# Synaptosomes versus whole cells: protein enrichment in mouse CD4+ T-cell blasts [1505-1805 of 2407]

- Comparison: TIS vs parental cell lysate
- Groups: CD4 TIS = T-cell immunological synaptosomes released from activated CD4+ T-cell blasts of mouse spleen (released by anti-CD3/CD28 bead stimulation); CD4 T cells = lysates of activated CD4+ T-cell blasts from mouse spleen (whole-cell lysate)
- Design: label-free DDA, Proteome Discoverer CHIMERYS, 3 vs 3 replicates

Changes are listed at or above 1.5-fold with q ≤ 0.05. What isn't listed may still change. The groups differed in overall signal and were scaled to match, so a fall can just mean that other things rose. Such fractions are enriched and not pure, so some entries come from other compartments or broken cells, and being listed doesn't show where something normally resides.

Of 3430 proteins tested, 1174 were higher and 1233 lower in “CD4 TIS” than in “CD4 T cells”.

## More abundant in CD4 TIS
- Ras-related protein Rab-11B (Rab11b)	6×, 3/3 agree
- CDK5 regulatory subunit-associated protein 3 (Cdk5rap3)	6×, 3/3 agree
- Golgi membrane protein 1 (Golm1)	6×, 3/3 agree
- ATP synthase mitochondrial F1 complex assembly factor 2 (Atpaf2)	6×, 3/3 agree
- Apoptosis-stimulating of p53 protein 1 (Ppp1r13b)	6×, 3/3 agree
- Gamma-tubulin complex component 2 (Tubgcp2)	6×, 3/3 agree
- Disintegrin and metalloproteinase domain-containing protein 17 (Adam17)	6×, 3/3 agree
- Lysosome-associated membrane glycoprotein 1 (Lamp1)	6×, 3/3 agree
- Rho GTPase-activating protein 18 (Arhgap18)	6×, 3/3 agree
- Nucleoporin Nup37 (Nup37)	6×, 3/3 agree
- Growth factor receptor-bound protein 2 (Grb2)	5.9×, 3/3 agree
- Engulfment and cell motility protein 1 (Elmo1)	5.9×, 3/3 agree
- Transport and Golgi organization protein 1 homolog (Mia3)	5.9×, 3/3 agree
- Protein tweety homolog 3 (Ttyh3)	5.9×, 3/3 agree
- SWI/SNF-related matrix-associated actin-dependent regulator of chromatin subfamily D member 1 (Smarcd1)	5.8×, 3/3 agree
- H-2 class I histocompatibility antigen, D-37 alpha chain (H2-T23)	5.8×, 3/3 agree
- 5'-AMP-activated protein kinase catalytic subunit alpha-1 (Prkaa1)	5.8×, 3/3 agree
- Glia maturation factor beta (Gmfb)	5.8×, 3/3 agree
- Mixed lineage kinase domain-like protein (Mlkl)	5.8×, 3/3 agree
- Solute carrier organic anion transporter family member 3A1 (Slco3a1)	5.7×, 3/3 agree
- Anaphase-promoting complex subunit 5 (Anapc5)	5.7×, 2/2 agree
- B box and SPRY domain-containing protein (Bspry)	5.7×, 3/3 agree
- Trafficking protein particle complex subunit 4 (Trappc4)	5.7×, 3/3 agree
- Tyrosine-protein kinase ZAP-70 (Zap70)	5.6×, 3/3 agree
- Glutathione synthetase (Gss)	5.6×, 3/3 agree
- CapZ-interacting protein (Rcsd1)	5.6×, 3/3 agree
- Leukocyte immunoglobulin-like receptor subfamily B member 4A (Lilrb4a)	5.6×, 3/3 agree
- Ras-related protein Rab-4B (Rab4b)	5.6×, 3/3 agree
- Zinc finger RNA-binding protein (Zfr)	5.6×, 3/3 agree
- Signal peptidase complex catalytic subunit SEC11A (Sec11a)	5.6×, 3/3 agree
- Heat shock 70 kDa protein 1B (Hspa1b)	5.6×, 3/3 agree
- Sorting nexin-6 (Snx6)	5.6×, 3/3 agree
- Tyrosine-protein kinase ABL1 (Abl1)	5.5×, 3/3 agree
- Programmed cell death protein 1 (Pdcd1)	5.5×, 3/3 agree
- Exocyst complex component 4 (Exoc4)	5.5×, 3/3 agree
- STAM-binding protein (Stambp)	5.5×, 3/3 agree
- Annexin A6 (Anxa6)	5.5×, 3/3 agree
- H(+)/Cl(-) exchange transporter 5 (Clcn5)	5.5×, 3/3 agree
- Ras-related protein Rab-3D (Rab3d)	5.5×, 3/3 agree
- GTPase IMAP family member 8 (Gimap8)	5.5×, 3/3 agree
- Importin-11 (Ipo11)	5.5×, 3/3 agree
- Liprin-alpha-2 (Ppfia2)	5.4×, 2/2 agree
- T-cell surface glycoprotein CD8 beta chain (Cd8b)	5.4×, 2/2 agree
- Intersectin-2 (Itsn2)	5.4×, 3/3 agree
- Leucyl-cystinyl aminopeptidase (Lnpep)	5.4×, 3/3 agree
- NEDD8 ultimate buster 1 (Nub1)	5.4×, 3/3 agree
- 26S proteasome non-ATPase regulatory subunit 9 (Psmd9)	5.3×, 3/3 agree
- F-box only protein 9 (Fbxo9)	5.3×, 3/3 agree
- Rho guanine nucleotide exchange factor 39 (Arhgef39)	5.3×, 2/2 agree
- Beta-glucuronidase (Gusb)	5.3×, 3/3 agree
- Voltage-gated potassium channel subunit beta-2 (Kcnab2)	5.2×, 3/3 agree
- Tyrosine-protein kinase CSK (Csk)	5.2×, 3/3 agree
- 7-dehydrocholesterol reductase (Dhcr7)	5.2×, 3/3 agree
- H-2 class I histocompatibility antigen, Q7 alpha chain (H2-Q7)	5.2×, 3/3 agree
- mRNA decay activator protein ZFP36L1 (Zfp36l1)	5.2×, 3/3 agree
- Multidrug resistance-associated protein 1 (Abcc1)	5.2×, 3/3 agree
- Serine/threonine-protein kinase PLK1 (Plk1)	5.2×, 3/3 agree
- N-alpha-acetyltransferase 10 (Naa10)	5.1×, 3/3 agree
- U4/U6 small nuclear ribonucleoprotein Prp4 (Prpf4)	5.1×, 3/3 agree
- Telomeric repeat-binding factor 2 (Terf2)	5.1×, 3/3 agree
- MAGUK p55 subfamily member 2 (Mpp2)	5.1×, 3/3 agree
- Negative elongation factor A (Nelfa)	5.1×, 3/3 agree
- Vesicle-associated membrane protein 7 (Vamp7)	5.1×, 3/3 agree
- Bromodomain-containing protein 9 (Brd9)	5.1×, 3/3 agree
- Secretory carrier-associated membrane protein 2 (Scamp2)	5.1×, 2/2 agree
- Endonuclease 8-like 3 (Neil3)	5.1×, 3/3 agree
- Smad nuclear-interacting protein 1 (Snip1)	5.1×, 3/3 agree
- OCIA domain-containing protein 1 (Ociad1)	5.1×, 3/3 agree
- Guanylate-binding protein 5 (Gbp5)	5×, 3/3 agree
- Beta-actin-like protein 2 (Actbl2)	5×, 3/3 agree
- STE20-like serine/threonine-protein kinase (Slk)	5×, 3/3 agree
- C-C chemokine receptor type 5 (Ccr5)	4.9×, 3/3 agree
- Metal transporter CNNM4 (Cnnm4)	4.9×, 3/3 agree
- Src-like-adapter 2 (Sla2)	4.9×, 3/3 agree
- GRB2-related adapter protein (Grap)	4.8×, 3/3 agree
- Syntaxin-12 (Stx12)	4.8×, 3/3 agree
- Beta-galactosidase (Glb1)	4.8×, 3/3 agree
- Semaphorin-7A (Sema7a)	4.8×, 3/3 agree
- Phosphofurin acidic cluster sorting protein 1 (Pacs1)	4.8×, 3/3 agree
- SKA complex subunit 1 (Ska1)	4.7×, 3/3 agree
- Ras-related protein Rab-5A (Rab5a)	4.7×, 3/3 agree
- Acyl-protein thioesterase 2 (Lypla2)	4.7×, 3/3 agree
- Zinc finger protein 592 (Znf592)	4.7×, 2/2 agree
- TNF receptor-associated factor 1 (Traf1)	4.7×, 3/3 agree
- Aflatoxin B1 aldehyde reductase member 2 (Akr7a2)	4.7×, 3/3 agree
- RNA-binding protein FXR2 (Fxr2)	4.7×, 3/3 agree
- S1 RNA-binding domain-containing protein 1 (Srbd1)	4.7×, 3/3 agree
- GTPase IMAP family member 5 (Gimap5)	4.7×, 3/3 agree
- Anaphase-promoting complex subunit 1 (Anapc1)	4.7×, 3/3 agree
- Ral GTPase-activating protein subunit alpha-2 (Ralgapa2)	4.7×, 2/2 agree
- Chromodomain-helicase-DNA-binding protein 1-like (Chd1l)	4.7×, 3/3 agree
- Ras-related protein Rab-27A (Rab27a)	4.6×, 3/3 agree
- 5'-AMP-activated protein kinase subunit gamma-1 (Prkag1)	4.6×, 3/3 agree
- SH2 domain-containing protein 3C (Sh2d3c)	4.6×, 3/3 agree
- Zinc transporter 7 (Slc30a7)	4.6×, 3/3 agree
- Nucleoside diphosphate kinase A (Nme1)	4.6×, 3/3 agree
- Beta-arrestin-2 (Arrb2)	4.6×, 3/3 agree
- G-protein-signaling modulator 3 (Gpsm3)	4.6×, 3/3 agree
- Integrator complex subunit 14 (Ints14)	4.6×, 3/3 agree
- Palmitoyltransferase ZDHHC20 (Zdhhc20)	4.6×, 3/3 agree
- MAGUK p55 subfamily member 7 (Mpp7)	4.5×, 3/3 agree
- Taperin (Tprn)	4.5×, 3/3 agree
- 1-phosphatidylinositol 4,5-bisphosphate phosphodiesterase beta-3 (Plcb3)	4.5×, 3/3 agree
- Transgelin-2 (Tagln2)	4.5×, 3/3 agree
- Death-inducer obliterator 1 (Dido1)	4.4×, 2/2 agree
- Exocyst complex component 6 (Exoc6)	4.4×, 3/3 agree
- Krev interaction trapped protein 1 (Krit1)	4.4×, 3/3 agree
- Sodium/hydrogen exchanger 1 (Slc9a1)	4.3×, 3/3 agree
- Vacuolar protein sorting-associated protein 4B (Vps4b)	4.3×, 3/3 agree
- Ras suppressor protein 1 (Rsu1)	4.3×, 3/3 agree
- Transmembrane protein 43 (Tmem43)	4.3×, 3/3 agree
- Ras-related protein Rab-32 (Rab32)	4.3×, 3/3 agree
- E3 ubiquitin-protein ligase MYCBP2 (Mycbp2)	4.3×, 3/3 agree
- Actin nucleation-promoting factor WAS (Was)	4.2×, 3/3 agree
- Dehydrogenase/reductase SDR family member 13 (Dhrs13)	4.2×, 3/3 agree
- Tyrosine-protein kinase Fgr (Fgr)	4.2×, 3/3 agree
- E3 ubiquitin-protein ligase NEDD4-like (Nedd4l)	4.2×, 3/3 agree
- F-box/LRR-repeat protein 20 (Fbxl20)	4.2×, 3/3 agree
- Beta-1,4 N-acetylgalactosaminyltransferase 1 (B4galnt1)	4.1×, 3/3 agree
- Pericentrin (Pcnt)	4.1×, 3/3 agree
- Beta-1-syntrophin (Sntb1)	4.1×, 3/3 agree
- DNA polymerase delta subunit 2 (Pold2)	4.1×, 3/3 agree
- Arf-GAP with SH3 domain, ANK repeat and PH domain-containing protein 1 (Asap1)	4.1×, 3/3 agree
- T-cell surface glycoprotein CD8 alpha chain (Cd8a)	4.1×, 3/3 agree
- Neurogenic locus notch homolog protein 1 (Notch1)	4.1×, 3/3 agree
- H-2 class II histocompatibility antigen, A beta chain (H2-Ab1)	4.1×, 3/3 agree
- Ubiquitin carboxyl-terminal hydrolase 24 (Usp24)	4.1×, 3/3 agree
- Synaptosomal-associated protein 29 (Snap29)	4×, 3/3 agree
- Annexin A2 (Anxa2)	4×, 3/3 agree
- Serine/threonine-protein kinase haspin (Haspin)	4×, 3/3 agree
- Major facilitator superfamily domain-containing protein 10 (Mfsd10)	4×, 3/3 agree
- Amyloid beta A4 precursor protein-binding family B member 1-interacting protein (Apbb1ip)	4×, 3/3 agree
- Ras-related protein Rab-7a (Rab7a)	4×, 3/3 agree
- Serine/threonine-protein kinase TAO2 (Taok2)	4×, 3/3 agree
- E3 ubiquitin-protein ligase TRIM21 (Trim21)	4×, 3/3 agree
- Paxillin (Pxn)	4×, 3/3 agree
- Methylmalonyl-CoA mutase, mitochondrial (Mmut)	4×, 2/2 agree
- WAS/WASL-interacting protein family member 1 (Wipf1)	4×, 3/3 agree
- E3 ubiquitin-protein ligase CBL (Cbl)	3.9×, 3/3 agree
- Kinetochore protein Spc25 (Spc25)	3.9×, 3/3 agree
- Lymphocyte cytosolic protein 2 (Lcp2)	3.9×, 3/3 agree
- Anaphase-promoting complex subunit 4 (Anapc4)	3.9×, 3/3 agree
- Secretory carrier-associated membrane protein 3 (Scamp3)	3.9×, 3/3 agree
- Protein kinase C alpha type (Prkca)	3.9×, 3/3 agree
- 14-3-3 protein eta (Ywhah)	3.9×, 3/3 agree
- GRB2-related adaptor protein 2 (Grap2)	3.9×, 3/3 agree
- Ras-related protein R-Ras (Rras)	3.9×, 3/3 agree
- Talin-1 (Tln1)	3.9×, 3/3 agree
- SH3KBP1-binding protein 1 (Shkbp1)	3.8×, 3/3 agree
- Arf-GAP with SH3 domain, ANK repeat and PH domain-containing protein 2 (Asap2)	3.8×, 3/3 agree

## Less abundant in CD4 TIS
- Signal peptidase complex subunit 1 (Spcs1)	3.7×, 2/2 agree
- 26S proteasome non-ATPase regulatory subunit 2 (Psmd2)	3.7×, 3/3 agree
- Eukaryotic translation initiation factor 3 subunit H (Eif3h)	3.7×, 3/3 agree
- Heterogeneous nuclear ribonucleoprotein L (Hnrnpl)	3.7×, 3/3 agree
- Bifunctional glutamate/proline--tRNA ligase (Eprs1)	3.7×, 3/3 agree
- N-alpha-acetyltransferase 15, NatA auxiliary subunit (Naa15)	3.7×, 3/3 agree
- Negative elongation factor D (Nelfcd)	3.7×, 3/3 agree
- Probable ATP-dependent RNA helicase DDX56 (Ddx56)	3.7×, 3/3 agree
- Large ribosomal subunit protein uL24 (Rpl26)	3.6×, 3/3 agree
- Ubiquitin carboxyl-terminal hydrolase 7 (Usp7)	3.6×, 3/3 agree
- BOS complex subunit NCLN (Ncln)	3.6×, 2/2 agree
- Serine palmitoyltransferase 2 (Sptlc2)	3.6×, 3/3 agree
- Transformer-2 protein homolog beta (Tra2b)	3.6×, 3/3 agree
- Uridine-cytidine kinase 2 (Uck2)	3.6×, 3/3 agree
- A-kinase anchor protein 13 (Akap13)	3.6×, 3/3 agree
- Peptidyl-prolyl cis-trans isomerase FKBP5 (Fkbp5)	3.6×, 3/3 agree
- Membrane-associated progesterone receptor component 2 (Pgrmc2)	3.6×, 3/3 agree
- Small ribosomal subunit protein eS24 (Rps24)	3.6×, 3/3 agree
- Ubiquitin-like protein 4A (Ubl4a)	3.6×, 2/2 agree
- ATP synthase F(1) complex subunit alpha, mitochondrial (Atp5f1a)	3.6×, 3/3 agree
- Transmembrane protein 14C (Tmem14c)	3.5×, 2/2 agree
- WD repeat-containing protein 3 (Wdr3)	3.5×, 3/3 agree
- Low-density lipoprotein receptor-related protein 6 (Lrp6)	3.5×, 3/3 agree
- Magnesium-dependent phosphatase 1 (Mdp1)	3.5×, 3/3 agree
- Protein disulfide-isomerase (P4hb)	3.5×, 3/3 agree
- DNA primase small subunit (Prim1)	3.5×, 2/2 agree
- Branched-chain-amino-acid aminotransferase, mitochondrial (Bcat2)	3.5×, 3/3 agree
- Protein DEK (Dek)	3.5×, 3/3 agree
- Triokinase/FMN cyclase (Tkfc)	3.5×, 2/2 agree
- Developmentally-regulated GTP-binding protein 2 (Drg2)	3.5×, 3/3 agree
- N-alpha-acetyltransferase 25, NatB auxiliary subunit (Naa25)	3.5×, 3/3 agree
- Eukaryotic translation initiation factor 3 subunit B (Eif3b)	3.5×, 3/3 agree
- ATP-dependent RNA helicase DDX42 (Ddx42)	3.5×, 3/3 agree
- Heterogeneous nuclear ribonucleoprotein U-like protein 2 (Hnrnpul2)	3.5×, 3/3 agree
- Proliferation-associated protein 2G4 (Pa2g4)	3.5×, 3/3 agree
- Glutathione reductase, mitochondrial (Gsr)	3.5×, 3/3 agree
- Peptidyl-prolyl cis-trans isomerase FKBP2 (Fkbp2)	3.5×, 3/3 agree
- Polycomb protein EED (Eed)	3.4×, 3/3 agree
- Pre-mRNA-splicing factor RBM22 (Rbm22)	3.4×, 3/3 agree
- Very-long-chain enoyl-CoA reductase (Tecr)	3.4×, 3/3 agree
- Succinyl-CoA:3-ketoacid coenzyme A transferase 1, mitochondrial (Oxct1)	3.4×, 3/3 agree
- Cathepsin S (Ctss)	3.4×, 3/3 agree
- Deoxycytidine kinase (Dck)	3.4×, 3/3 agree
- DnaJ homolog subfamily B member 11 (Dnajb11)	3.4×, 3/3 agree
- CCHC-type zinc finger nucleic acid binding protein (Cnbp)	3.4×, 3/3 agree
- Uroporphyrinogen decarboxylase (Urod)	3.4×, 3/3 agree
- Phosducin-like protein 3 (Pdcl3)	3.4×, 3/3 agree
- Transmembrane protein 33 (Tmem33)	3.3×, 3/3 agree
- Developmentally-regulated GTP-binding protein 1 (Drg1)	3.3×, 3/3 agree
- Small ribosomal subunit protein eS27 (Rps27)	3.3×, 3/3 agree
- Golgi to ER traffic protein 4 homolog (Get4)	3.3×, 3/3 agree
- Protein FAM50A (Fam50a)	3.3×, 2/2 agree
- Electrogenic aspartate/glutamate antiporter SLC25A12, mitochondrial (Slc25a12)	3.3×, 3/3 agree
- Succinate dehydrogenase [ubiquinone] iron-sulfur subunit, mitochondrial (Sdhb)	3.3×, 3/3 agree
- Small ribosomal subunit protein uS19 (Rps15)	3.3×, 3/3 agree
- Selenide, water dikinase 1 (Sephs1)	3.3×, 3/3 agree
- Vesicle-trafficking protein SEC22b (Sec22b)	3.3×, 3/3 agree
- Eukaryotic translation initiation factor 3 subunit F (Eif3f)	3.3×, 3/3 agree
- Splicing factor 3B subunit 3 (Sf3b3)	3.3×, 3/3 agree
- Inosine-5'-monophosphate dehydrogenase 1 (Impdh1)	3.3×, 3/3 agree
- Electron transfer flavoprotein-ubiquinone oxidoreductase, mitochondrial (Etfdh)	3.3×, 2/2 agree
- Phenylalanine--tRNA ligase alpha subunit (Farsa)	3.3×, 3/3 agree
- Coatomer subunit zeta-1 (Copz1)	3.3×, 3/3 agree
- Nucleolar GTP-binding protein 2 (Gnl2)	3.3×, 3/3 agree
- Translocon-associated protein subunit delta (Ssr4)	3.3×, 3/3 agree
- Heat shock protein 105 kDa (Hsph1)	3.3×, 3/3 agree
- ADP-dependent glucokinase (Adpgk)	3.3×, 3/3 agree
- Mannose-1-phosphate guanylyltransferase catalytic subunit beta (Gmppb)	3.2×, 3/3 agree
- U2 small nuclear ribonucleoprotein A' (Snrpa1)	3.2×, 3/3 agree
- Calnexin (Canx)	3.2×, 3/3 agree
- Mitochondrial-processing peptidase subunit alpha (Pmpca)	3.2×, 2/2 agree
- U3 small nucleolar RNA-associated protein 18 homolog (Utp18)	3.2×, 3/3 agree
- FACT complex subunit SSRP1 (Ssrp1)	3.2×, 3/3 agree
- Eukaryotic translation initiation factor 2 subunit 3, X-linked (Eif2s3x)	3.2×, 3/3 agree
- KRR1 small subunit processome component homolog (Krr1)	3.2×, 3/3 agree
- Large ribosomal subunit protein uL23 (Rpl23a)	3.2×, 3/3 agree
- Poly(U)-binding-splicing factor PUF60 (Puf60)	3.2×, 3/3 agree
- Small ribosomal subunit protein uS9 (Rps16)	3.2×, 3/3 agree
- COP9 signalosome complex subunit 2 (Cops2)	3.2×, 3/3 agree
- Transketolase (Tkt)	3.1×, 3/3 agree
- Thioredoxin-related transmembrane protein 1 (Tmx1)	3.1×, 3/3 agree
- Small ribosomal subunit protein eS1 (Rps3a)	3.1×, 3/3 agree
- Chromodomain-helicase-DNA-binding protein 4 (Chd4)	3.1×, 3/3 agree
- Cytoskeleton-associated protein 5 (Ckap5)	3.1×, 3/3 agree
- Serine/threonine-protein phosphatase 6 regulatory ankyrin repeat subunit B (Ankrd44)	3.1×, 3/3 agree
- NADH dehydrogenase [ubiquinone] iron-sulfur protein 2, mitochondrial (Ndufs2)	3.1×, 3/3 agree
- RNA-binding protein Raly (Raly)	3.1×, 3/3 agree
- Phosphoribosyl pyrophosphate synthase-associated protein 1 (Prpsap1)	3.1×, 2/2 agree
- Small ribosomal subunit protein eS25 (Rps25)	3.1×, 3/3 agree
- Eukaryotic translation initiation factor 3 subunit E (Eif3e)	3.1×, 3/3 agree
- Protein SEC13 homolog (Sec13)	3.1×, 3/3 agree
- 26S proteasome non-ATPase regulatory subunit 1 (Psmd1)	3.1×, 3/3 agree
- Kelch repeat and BTB domain-containing protein 2 (Kbtbd2)	3.1×, 3/3 agree
- Small ribosomal subunit protein uS13 (Rps18)	3.1×, 3/3 agree
- Long-chain-fatty-acid--CoA ligase 5 (Acsl5)	3.1×, 3/3 agree
- Hexokinase-2 (Hk2)	3×, 3/3 agree
- NADH dehydrogenase [ubiquinone] 1 beta subcomplex subunit 7 (Ndufb7)	3×, 3/3 agree
- Large ribosomal subunit protein mL62 (Mrpl58)	3×, 2/2 agree
- DNA topoisomerase 2-beta (Top2b)	3×, 3/3 agree
- Serine/threonine-protein phosphatase 4 regulatory subunit 3A (Ppp4r3a)	3×, 3/3 agree
- Dual specificity mitogen-activated protein kinase kinase 3 (Map2k3)	3×, 3/3 agree
- Protein arginine N-methyltransferase 1 (Prmt1)	3×, 3/3 agree
- Large ribosomal subunit protein eL24 (Rpl24)	3×, 3/3 agree
- Proteasome subunit alpha type-5 (Psma5)	3×, 3/3 agree
- Large ribosomal subunit protein uL22 (Rpl17)	3×, 3/3 agree
- Deoxyhypusine hydroxylase (Dohh)	3×, 3/3 agree
- 26S proteasome regulatory subunit 7 (Psmc2)	3×, 3/3 agree
- ATP synthase peripheral stalk subunit OSCP, mitochondrial (Atp5po)	3×, 3/3 agree
- UBX domain-containing protein 1 (Ubxn1)	3×, 2/2 agree
- NADH dehydrogenase [ubiquinone] flavoprotein 1, mitochondrial (Ndufv1)	3×, 3/3 agree
- Regulation of nuclear pre-mRNA domain-containing protein 1B (Rprd1b)	2.9×, 3/3 agree
- 26S proteasome non-ATPase regulatory subunit 7 (Psmd7)	2.9×, 3/3 agree
- Sarcoplasmic/endoplasmic reticulum calcium ATPase 3 (Atp2a3)	2.9×, 3/3 agree
- Protein LYRIC (Mtdh)	2.9×, 3/3 agree
- Chromosome-associated kinesin KIF4 (Kif4)	2.9×, 3/3 agree
- Dimethyladenosine transferase (Dimt1)	2.9×, 3/3 agree
- Host cell factor 1 (Hcfc1)	2.9×, 3/3 agree
- Dolichyl-diphosphooligosaccharide--protein glycosyltransferase subunit MAGT1 (Magt1)	2.9×, 3/3 agree
- S-adenosylmethionine synthase isoform type-2 (Mat2a)	2.9×, 3/3 agree
- DNA topoisomerase 1 (Top1)	2.9×, 3/3 agree
- Endoplasmic reticulum chaperone BiP (Hspa5)	2.9×, 3/3 agree
- Exportin-2 (Cse1l)	2.9×, 3/3 agree
- Small ribosomal subunit protein uS3 (Rps3)	2.9×, 3/3 agree
- CXXC motif containing zinc binding protein (Czib)	2.9×, 3/3 agree
- Large ribosomal subunit protein eL36 (Rpl36)	2.9×, 3/3 agree
- Sarcoplasmic/endoplasmic reticulum calcium ATPase 2 (Atp2a2)	2.9×, 3/3 agree
- SUMO-conjugating enzyme UBC9 (Ube2i)	2.9×, 3/3 agree
- Cleavage and polyadenylation specificity factor subunit 3 (Cpsf3)	2.9×, 3/3 agree
- Eukaryotic translation initiation factor 4 gamma 1 (Eif4g1)	2.8×, 3/3 agree
- Lysine--tRNA ligase (Kars1)	2.8×, 3/3 agree
- Staphylococcal nuclease domain-containing protein 1 (Snd1)	2.8×, 3/3 agree
- Elongation factor 1-beta (Eef1b)	2.8×, 3/3 agree
- 2'-5'-oligoadenylate synthase 3 (Oas3)	2.8×, 2/2 agree
- Nuclear transcription factor Y subunit gamma (Nfyc)	2.8×, 3/3 agree
- NADH-cytochrome b5 reductase 3 (Cyb5r3)	2.8×, 3/3 agree
- Ribosome biogenesis regulatory protein homolog (Rrs1)	2.8×, 3/3 agree
- Isochorismatase domain-containing protein 1 (Isoc1)	2.8×, 3/3 agree
- Small nuclear ribonucleoprotein Sm D2 (Snrpd2)	2.8×, 3/3 agree
- THO complex subunit 2 (Thoc2)	2.8×, 3/3 agree
- Methionine--tRNA ligase, cytoplasmic (Mars1)	2.8×, 3/3 agree
- Protein SDA1 homolog (Sdad1)	2.7×, 3/3 agree
- Zinc finger protein 638 (Znf638)	2.7×, 3/3 agree
- Microtubule-associated protein 4 (Map4)	2.7×, 3/3 agree
- Proteasome assembly chaperone 1 (Psmg1)	2.7×, 3/3 agree
- Proteasome subunit beta type-4 (Psmb4)	2.7×, 3/3 agree
- Perilipin-3 (Plin3)	2.7×, 3/3 agree
- Nuclear receptor-binding protein (Nrbp1)	2.7×, 2/2 agree
- Small ribosomal subunit protein uS15 (Rps13)	2.7×, 3/3 agree
- Signal peptide peptidase (Hm13)	2.7×, 3/3 agree
- Tight junction protein 2 (Tjp2)	2.7×, 2/2 agree
- Integrator complex subunit 3 (Ints3)	2.7×, 3/3 agree